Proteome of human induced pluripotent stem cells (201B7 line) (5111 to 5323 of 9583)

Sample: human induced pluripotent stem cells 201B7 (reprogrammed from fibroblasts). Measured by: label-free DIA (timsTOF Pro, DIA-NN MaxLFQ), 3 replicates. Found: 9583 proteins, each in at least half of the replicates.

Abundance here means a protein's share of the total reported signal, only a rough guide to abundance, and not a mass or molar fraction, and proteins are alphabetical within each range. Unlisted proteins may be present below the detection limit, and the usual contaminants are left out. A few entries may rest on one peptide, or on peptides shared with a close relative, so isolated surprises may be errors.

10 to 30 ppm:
ATP-binding cassette sub-family B member 6 (ABCB6)
Arf-GAP with coiled-coil, ANK repeat and PH domain-containing protein 1 (ACAP1)
Angiotensin-converting enzyme (ACE)
Adenylate cyclase type 6 (ADCY6)
5-aminolevulinate synthase, non-specific, mitochondrial (ALAS1)
Aldehyde dehydrogenase 1A1 (ALDH1A1)
UDP-N-acetylglucosamine transferase subunit ALG13 (ALG13)
Serine/threonine-protein phosphatase 6 regulatory ankyrin repeat subunit A (ANKRD28)
AP-1 complex subunit sigma-1A (AP1S1)
DCC-interacting protein 13-beta (APPL2)
ADP-ribosylation factor GTPase-activating protein 3 (ARFGAP3)
Arylsulfatase K (ARSK)
Arf-GAP with SH3 domain, ANK repeat and PH domain-containing protein 3 (ASAP3)
Caytaxin (ATCAY)
Atrophin-1 (ATN1)
BAR/IMD domain-containing adapter protein 2 (BAIAP2)
Bcl-2 homologous antagonist/killer (BAK1)
Branched-chain-amino-acid aminotransferase, mitochondrial (BCAT2)
B-cell CLL/lymphoma 9 protein (BCL9)
B-cell CLL/lymphoma 9-like protein (BCL9L)
Ashwin (C2orf49)
Uncharacterized protein C6orf132 (C6orf132)
Calcium-binding and coiled-coil domain-containing protein 1 (CALCOCO1)
Factor associated with metabolism and energy (CCDC198)
Cyclin-L2 (CCNL2)
Serine/threonine-protein kinase MRCK alpha (CDC42BPA)
Cell division control protein 6 homolog (CDC6)
Cyclin-dependent kinase 13 (CDK13)
Cyclin-dependent kinase 16 (CDK16)
Chromodomain Y-like protein (CDYL)
Protein CEBPZOS (CEBPZOS)
Centromere protein C (CENPC)
Centromere protein O (CENPO)
Cilia- and flagella-associated protein 97 (CFAP97)
Chloride channel CLIC-like protein 1 (CLCC1)
Claudin domain-containing protein 1 (CLDND1)
CKLF-like MARVEL transmembrane domain-containing protein 7 (CMTM7)
Conserved oligomeric Golgi complex subunit 4 (COG4)
Conserved oligomeric Golgi complex subunit 6 (COG6)
CREB-binding protein (CREBBP)
Cysteine-rich protein 2 (CRIP2)
Casein kinase I isoform gamma-2 (CSNK1G2)
Cytoplasmic tRNA 2-thiolation protein 2 (CTU2)
CWF19-like protein 2 (CWF19L2)
Dysbindin domain-containing protein 1 (DBNDD1)
DENN domain-containing protein 1A (DENND1A)
DEP domain-containing protein 1B (DEPDC1B)
Desmin (DES)
Cytoplasmic dynein 2 heavy chain 1 (DYNC2H1)
E2F-associated phosphoprotein (EAPP)
Eukaryotic translation initiation factor 1b (EIF1B)
Bis(5'-adenosyl)-triphosphatase ENPP4 (ENPP4)
Endoplasmic reticulum-Golgi intermediate compartment protein 3 (ERGIC3)
Envoplakin (EVPL)
Histone-lysine N-methyltransferase EZH2 (EZH2)
Protein FAM177A1 (FAM177A1)
Protein FAM241B (FAM241B)
Ferredoxin-2, mitochondrial (FDX2)
Flt3-interacting zinc finger protein 1 (FIZ1)
Formin-like protein 2 (FMNL2)
Forkhead box protein O1 (FOXO1)
Forkhead box protein Q1 (FOXQ1)
Follicle-stimulating hormone receptor (FSHR)
GTP cyclohydrolase 1 feedback regulatory protein (GCHFR)
Glycerol kinase (GK)
Genetic suppressor element 1 (GSE1)
General transcription factor IIH subunit 3 (GTF2H3)
HAUS augmin-like complex subunit 2 (HAUS2)
Protein deacetylase HDAC6 (HDAC6)
Probable E3 ubiquitin-protein ligase HERC1 (HERC1)
HIG1 domain family member 2A, mitochondrial (HIGD2A)
Hydroxymethylglutaryl-CoA lyase, mitochondrial (HMGCL)
Checkpoint protein HUS1 (HUS1)
DNA-binding protein inhibitor ID-1 (ID1)
Interferon-induced protein with tetratricopeptide repeats 5 (IFIT5)
E3 ubiquitin-protein ligase Itchy homolog (ITCH)
Integrin alpha-D (ITGAD)
Inositol 1,4,5-trisphosphate receptor-interacting protein (ITPRIP)
Lysine-specific demethylase 4B (KDM4B)
Kinesin light chain 4 (KLC4)
Kelch domain-containing protein 2 (KLHDC2)
Kelch-like protein 12 (KLHL12)
Histone-lysine N-methyltransferase 2A (KMT2A)
Histone-lysine N-methyltransferase 2B (KMT2B)
Protein KTI12 homolog (KTI12)
LIM domain-binding protein 2 (LDB2)
Hormone-sensitive lipase (LIPE)
Lipopolysaccharide-responsive and beige-like anchor protein (LRBA)
Leucine-rich repeat-containing protein 39 (LRRC39)
Leucine-rich repeat-containing protein 58 (LRRC58)
Latent-transforming growth factor beta-binding protein 2 (LTBP2)
Mannosyl-oligosaccharide 1,2-alpha-mannosidase IB (MAN1A2)
Mitogen-activated protein kinase 6 (MAPK6)
Mitogen-activated protein kinase 7 (MAPK7)
Methionine adenosyltransferase 2 subunit beta (MAT2B)
Methyl-CpG-binding domain protein 1 (MBD1)
RNA-binding protein MEX3D (MEX3D)
Protein ENL (MLLT1)
Neprilysin (MME)
MOB kinase activator 3A (MOB3A)
Large ribosomal subunit protein mL55 (MRPL55)
Large ribosomal subunit protein mL63 (MRPL57)
Male-specific lethal 1 homolog (MSL1)
Transcription termination factor 3, mitochondrial (MTERF3)
5-taurinomethyluridine-[tRNA] synthase subunit MTO1, mitochondrial (MTO1)
Unconventional myosin-Va (MYO5A)
NAD kinase 2, mitochondrial (NADK2)
Nuclear prelamin A recognition factor (NARF)
NADH dehydrogenase [ubiquinone] 1 alpha subcomplex subunit 3 (NDUFA3)
Nexilin (NEXN)
Nidogen-1 (NID1)
Protein NipSnap homolog 3A (NIPSNAP3A)
5'-nucleotidase domain-containing protein 3 (NT5DC3)
Numb-like protein (NUMBL)
NTF2-related export protein 2 (NXT2)
Partitioning defective 3 homolog (PARD3)
mRNA (2'-O-methyladenosine-N(6)-)-methyltransferase (PCIF1)
Procollagen C-endopeptidase enhancer 1 (PCOLCE)
PDZ and LIM domain protein 3 (PDLIM3)
3-phosphoinositide-dependent protein kinase 1 (PDPK1)
PDZ domain-containing protein 8 (PDZD8)
Inactive tyrosine-protein kinase PEAK1 (PEAK1)
PHD finger protein 21A (PHF21A)
Phosphorylase b kinase regulatory subunit beta (PHKB)
Plakophilin-3 (PKP3)
Phospholipase B-like 1 (PLBD1)
Pleckstrin homology domain-containing family A member 1 (PLEKHA1)
Plexin-A1 (PLXNA1)
Phorbol-12-myristate-13-acetate-induced protein 1 (PMAIP1)
Liprin-alpha-4 (PPFIA4)
Periplakin (PPL)
Protein phosphatase 1 regulatory subunit 35 (PPP1R35)
5'-AMP-activated protein kinase subunit beta-1 (PRKAB1)
Protein arginine N-methyltransferase 6 (PRMT6)
Pentatricopeptide repeat-containing protein 2, mitochondrial (PTCD2)
Receptor-type tyrosine-protein phosphatase kappa (PTPRK)
Pentraxin-4 (PTX4)
Pseudouridylate synthase PUS7L (PUS7L)
Ras-related protein Rab-33B (RAB33B)
Ras-related protein Rab-39B (RAB39B)
Ras-related protein Rab-4B (RAB4B)
Ran-binding protein 10 (RANBP10)
RNA binding motif protein, X-linked-like-1 (RBMXL1)
Retinol-binding protein 1 (RBP1)
ATP-dependent DNA helicase Q5 (RECQL5)
Riboflavin kinase (RFK)
Transcription factor RFX3 (RFX3)
Rapamycin-insensitive companion of mTOR (RICTOR)
Ribosomal oxygenase 2 (RIOX2)
Receptor-interacting serine/threonine-protein kinase 1 (RIPK1)
Regulator of MON1-CCZ1 complex (RMC1)
RecQ-mediated genome instability protein 1 (RMI1)
RPA-interacting protein (RPAIN)
Protein fantom (RPGRIP1L)
Active regulator of SIRT1 (RPS19BP1)
Pseudouridylate synthase RPUSD4, mitochondrial (RPUSD4)
Sterol regulatory element-binding protein cleavage-activating protein (SCAP)
Signal peptide, CUB and EGF-like domain-containing protein 2 (SCUBE2)
Small EDRK-rich factor 2 (SERF2)
SH3 and multiple ankyrin repeat domains protein 2 (SHANK2)
E3 ubiquitin-protein ligase SHPRH (SHPRH)
Nucleotide exchange factor SIL1 (SIL1)
Monocarboxylate transporter 8 (SLC16A2)
Excitatory amino acid transporter 2 (SLC1A2)
Long-chain fatty acid transport protein 2 (SLC27A2)
High affinity copper uptake protein 1 (SLC31A1)
Sugar phosphate exchanger 3 (SLC37A3)
Zinc transporter ZIP1 (SLC39A1)
SWI/SNF-related matrix-associated actin-dependent regulator of chromatin subfamily A-like protein 1 (SMARCAL1)
Nonsense-mediated mRNA decay factor SMG9 (SMG9)
Small integral membrane protein 26 (SMIM26)
Alpha-synuclein (SNCA)
Transcription factor Sp3 (SP3)
Msx2-interacting protein (SPEN)
Sepiapterin reductase (SPR)
Signal-transducing adaptor protein 2 (STAP2)
StAR-related lipid transfer protein 4 (STARD4)
Signal transducer and activator of transcription 5A (STAT5A)
Serine/threonine-protein kinase 38 (STK38)
Syntaxin-18 (STX18)
TGF-beta-activated kinase 1 and MAP3K7-binding protein 2 (TAB2)
tRNA (guanosine(18)-2'-O)-methyltransferase TARBP1 (TARBP1)
TATA-box-binding protein (TBP)
Transcription factor 12 (TCF12)
Transcription factor E2-alpha (TCF3)
Threonine synthase-like 1 (THNSL1)
TLE family member 5 (TLE5)
Protein TMED8 (TMED8)
Protein kish-A (TMEM167A)
TOM1-like protein 1 (TOM1L1)
Translocating chain-associated membrane protein 1 (TRAM1)
Triple QxxK/R motif-containing protein (TRIQK)
tRNA-splicing endonuclease subunit Sen34 (TSEN34)
Tetratricopeptide repeat protein 5 (TTC5)
Tetratricopeptide repeat protein 9A (TTC9)
Gamma-tubulin complex component 3 (TUBGCP3)
Tubby-related protein 3 (TULP3)
Terminal uridylyltransferase 7 (TUT7)
E3 ubiquitin-protein ligase E3D (UBE3D)
UbiA prenyltransferase domain-containing protein 1 (UBIAD1)
Ubinuclein-2 (UBN2)
Uridine-cytidine kinase-like 1 (UCKL1)
Vang-like protein 2 (VANGL2)
WD repeat-containing protein 35 (WDR35)
WD repeat domain phosphoinositide-interacting protein 2 (WIPI2)
Xylosyltransferase 2 (XYLT2)
Zinc finger CCCH-type with G patch domain-containing protein (ZGPAT)
Zinc finger protein 280C (ZNF280C)
Zinc finger protein 346 (ZNF346)
Zinc finger protein 644 (ZNF644)
Zinc finger protein 768 (ZNF768)
Zinc finger protein 8 (ZNF8)
E3 ubiquitin-protein ligase ZNRF2 (ZNRF2)